Homo sapiens CFAP107, Cilia- and flagella-associated protein 107

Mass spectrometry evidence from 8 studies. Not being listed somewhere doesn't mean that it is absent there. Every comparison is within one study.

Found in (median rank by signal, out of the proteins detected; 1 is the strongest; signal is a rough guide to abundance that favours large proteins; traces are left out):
  sperm [no. 1100 of 4500 (6 studies, 580 to 2700)]
  bronchoalveolar lavage fluid [no. 2700 of 4600 (1 study)]
  nasal epithelium ALI culture [no. 2700 of 4300 (1 study)]
  nasal epithelium ALI culture (Homo sapiens with Severe acute respiratory syndrome coronavirus 2) [no. 2900 of 4300 (1 study)]